Schizosaccharomyces pombe rpl702 – Large ribosomal subunit protein uL30B

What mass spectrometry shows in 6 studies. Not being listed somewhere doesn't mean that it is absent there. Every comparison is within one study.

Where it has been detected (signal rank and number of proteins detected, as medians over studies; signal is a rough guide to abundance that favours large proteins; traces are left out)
- cultured cells: no. 170 of 1800 (4 studies, 85 to 330)

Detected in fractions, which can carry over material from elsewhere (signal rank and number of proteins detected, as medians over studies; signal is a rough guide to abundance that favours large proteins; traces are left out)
- cultured cells, culture medium: no. 570 of 2800 (1 study)

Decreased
- Schizosaccharomyces pombe whole-cell lysates; phosphate-free medium for 4 h vs before starvation: 1.6x
- Schizosaccharomyces pombe whole-cell lysates; phosphate-free medium for 8 h vs before starvation: 3.5x
- Schizosaccharomyces pombe whole-cell lysates; phosphate-free medium for 12 h vs before starvation: 5.1x
- Schizosaccharomyces pombe whole-cell lysates; phosphate-free medium for 24 h vs before starvation: 11x
- culture medium of Schizosaccharomyces pombe cells grown in defined synthetic medium for 12 h; phosphate starvation for 12 h vs phosphate-replete medium: 3.4x (n=3)